== Canis lupus APOA1 (Apolipoprotein A-I) [P02648] ==

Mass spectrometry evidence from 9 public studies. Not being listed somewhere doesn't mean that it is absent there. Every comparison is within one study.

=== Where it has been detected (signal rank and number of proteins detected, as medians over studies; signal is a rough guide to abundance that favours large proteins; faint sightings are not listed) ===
• cerebrospinal fluid  rank 3 of 1000 (1 study)
• blood plasma  rank 2 of 220 (1 study)
• mammary gland stroma  rank 3 of 160 (1 study)
• mammary tumor  rank 15 of 2000 (1 study)
• bone  rank 21 of 110 (1 study)

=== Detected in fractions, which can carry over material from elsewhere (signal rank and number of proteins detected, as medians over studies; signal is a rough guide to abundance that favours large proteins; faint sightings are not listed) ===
• blood serum, depleted of abundant proteins  rank 1 of 370 (1 study)
• cerebrospinal fluid, SEC fraction 5  rank 2 of 1200 (1 study)
• cerebrospinal fluid, SEC fraction 4  rank 2 of 1100 (1 study)
• cerebrospinal fluid, depleted of abundant proteins  rank 3 of 1100 (1 study)
• cerebrospinal fluid, extracellular vesicles  rank 4 of 670 (2 studies, 1 to 8)
• duodenum, mucus  rank 47 of 3300 (1 study)
• jejunum, mucus  rank 49 of 3500 (1 study)
• proximal colon, mucus  rank 67 of 3200 (1 study)
• distal colon, mucus  rank 71 of 3600 (1 study)
• ileum, mucus  rank 100 of 3100 (1 study)

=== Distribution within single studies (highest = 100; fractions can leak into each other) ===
• stomach mucus 100, duodenum mucus 79, distal colon mucus 66, proximal colon mucus 63, down to cecum mucus 2
• fractions of cerebrospinal fluid: SEC fraction 4 100, whole 77, extracellular vesicles 49, SEC fraction 5 44, down to depleted of abundant proteins 44

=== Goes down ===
• uncomplicated babesiosis vs healthy, in serum of domestic dogs: 1.4x (n=18)
• complicated babesiosis vs healthy, in serum of domestic dogs: 1.5x (n=14)

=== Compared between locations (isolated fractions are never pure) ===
• SEC fraction 3 vs SEC fraction 4, in pooled cerebrospinal fluid from dogs: 2.6x lower (n=3)